== Saccharomyces cerevisiae PRE6, Proteasome subunit alpha type-4 ==

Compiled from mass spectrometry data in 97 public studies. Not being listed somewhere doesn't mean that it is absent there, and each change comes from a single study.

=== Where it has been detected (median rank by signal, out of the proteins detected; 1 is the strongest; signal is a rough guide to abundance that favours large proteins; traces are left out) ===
meiotic cells [rank 400 of 2600 (1 study)]
cultured cells [rank 550 of 2900 (88 studies, middle half 430 to 710)]
colonies [rank 700 of 2500 (1 study)]

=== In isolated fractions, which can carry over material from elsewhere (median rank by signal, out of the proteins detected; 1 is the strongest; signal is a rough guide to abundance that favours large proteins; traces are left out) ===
cultured cells, soluble fraction [rank 480 of 2700 (3 studies, 450 to 560)]
cultured cells, cytosol [rank 500 of 2600 (1 study)]
cultured cells, mitochondria [rank 1100 of 4100 (1 study)]
cultured cells, 1,000 g pellet [rank 1100 of 3900 (1 study)]

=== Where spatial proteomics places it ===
proteasome [yeast cells]
proteasome catalytic subunit [yeast cells]

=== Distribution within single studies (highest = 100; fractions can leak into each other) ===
fractions of cultured cells: whole 100, crude membranes 47, carbonate-washed membranes 27, ER membranes, Rtn1 immunoisolation 20
fractions of cultured cells: 100 kDa filter retentate 100
fractions of cultured cells: cytosol 100, 1,000 g pellet 56, 3,000 g pellet 47, 6,000 g pellet 37, down to 78,000 g pellet 31

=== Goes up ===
nitrogen limitation (C/N 30) vs carbon limitation, in Saccharomyces cerevisiae chemostat cultures at dilution rate 0.2 per hour: 1.7x (n=2)
nitrogen limitation (C/N 115) vs carbon limitation, in Saccharomyces cerevisiae chemostat cultures at dilution rate 0.2 per hour: 2.8x (n=2)
42 °C for 60 min vs 25 °C, wild type, in Saccharomyces cerevisiae cells: 1.9x (n=3)
37 °C for 60 min vs 25 °C, Hsf1-depleted Msn2/4-deleted cells, in Saccharomyces cerevisiae cells: 1.9x (n=3)
Hsf1 depletion with Msn2/Msn4 deletion vs wild type, at 37 °C for 60 min, in Saccharomyces cerevisiae cells: 2x (n=3)
42 °C for 30 min vs 25 °C, Hsf1-depleted Msn2/4-deleted cells, in Saccharomyces cerevisiae anchor-away strain cells: 1.6x (n=3)
5 h vs 0 h in sporulation medium, in diploid SK1 budding yeast cells: 1.6x (n=3)
10 h vs 0 h in sporulation medium, in diploid SK1 budding yeast cells: 1.8x (n=3)
desiccated and rehydrated soluble fraction vs total lysate, in clarified lysate of Saccharomyces cerevisiae BY4742 cells from log-phase culture: 1.6x (n=3)
prior heat shock vs no heat shock, 1 h glucose starvation, in haploid Saccharomyces cerevisiae cells grown in SCD medium: 2.3x (n=4)
prior heat shock vs no heat shock, 20 h glucose starvation, in haploid Saccharomyces cerevisiae cells grown in SCD medium: 2x (n=4)
prior heat shock vs no heat shock, 1 h glucose starvation with antimycin A, in haploid Saccharomyces cerevisiae cells grown in SCD medium: 1.6x (n=4)
37 °C vs 23 °C in wild type, in mitochondria isolated from Saccharomyces cerevisiae YPH499 cells: 1.6x (n=4)

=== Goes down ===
rpn4 deletion vs wild type, both untreated, in wild-type Saccharomyces cerevisiae cells grown in SCD medium: 1.7x (n=4)
0.45 mM H2O2 (15 min) vs untreated, monosome fraction, in sucrose gradient fractions of formaldehyde-crosslinked cytoplasmic extracts from Saccharomyces cerevisiae BY4741 cells: 2.4x (n=4)
10 mM 3-AT (15 min) vs untreated, monosome fraction, in sucrose gradient fractions of formaldehyde-crosslinked cytoplasmic extracts from Saccharomyces cerevisiae BY4741 cells: 1.9x (n=4)
oleate vs glucose as carbon source, in whole cells of Saccharomyces cerevisiae strain BY4741: 1.6x (n=4)

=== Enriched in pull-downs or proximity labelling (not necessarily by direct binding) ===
Hsp78-GFP pull-down vs control pull-down, in anti-GFP pull-downs from Saccharomyces cerevisiae cells grown in galactose medium: quantified only in WT Hsp78-GFP (n=4)

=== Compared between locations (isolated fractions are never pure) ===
Elo3-isolated ER membranes vs whole cell lysate, in Saccharomyces cerevisiae cells expressing Elo3 bait grown in SCD complete medium: 1.7x lower (n=3)
Rtn1-isolated ER membranes vs whole cell lysate, in Saccharomyces cerevisiae cells expressing Rtn1 bait grown in SCD complete medium: 1.8x lower (n=3)